## 5568734 (BCL2-associated athanogene 6), Aedes aegypti [A0A6I8U1R4]

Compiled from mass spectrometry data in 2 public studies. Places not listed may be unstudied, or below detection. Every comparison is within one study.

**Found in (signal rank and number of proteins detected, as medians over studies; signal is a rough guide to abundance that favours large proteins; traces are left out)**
Aag-2 cells (Aedes aegypti with Chikungunya virus); #500 of 1300 (1 study)
Aag-2 cells; #550 of 1400 (1 study)
testis (Aedes aegypti with Wolbachia pipientis); #910 of 2400 (1 study)

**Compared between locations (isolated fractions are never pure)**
Aedes aegypti; early embryo vs testis: quantified only in testis (n=3)